## large ribosomal subunit protein uL11 (NP_001264608.1) in Gallus gallus

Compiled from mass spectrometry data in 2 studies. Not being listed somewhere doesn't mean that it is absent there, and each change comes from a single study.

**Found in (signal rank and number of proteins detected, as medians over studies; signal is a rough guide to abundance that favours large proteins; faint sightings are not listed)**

- upper beak epithelium; no. 120 of 1500 (1 study)
- egg tooth; no. 140 of 1400 (1 study)
- DF-1 cells (Gallus gallus with Infectious bursal disease virus); no. 250 of 2900 (1 study)
- DF-1 cells; no. 390 of 2800 (1 study)